# Os06g0246000 G-box binding protein, Oryza sativa [Q654W0]

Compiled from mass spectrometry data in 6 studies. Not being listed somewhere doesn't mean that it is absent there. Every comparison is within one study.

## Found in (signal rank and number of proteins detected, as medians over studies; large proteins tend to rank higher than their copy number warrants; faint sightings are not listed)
- seedling | #960 of 4200 (1 study)
- leaf | #3200 of 7700 (4 studies, 860 to 6300)

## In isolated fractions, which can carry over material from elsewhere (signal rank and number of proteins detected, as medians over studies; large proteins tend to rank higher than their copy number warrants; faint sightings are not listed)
- shoot, extracellular vesicles | #550 of 3900 (1 study)

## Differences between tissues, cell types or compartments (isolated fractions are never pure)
- seed vs leaf [Oryza sativa]: 5.5-fold lower (n=3)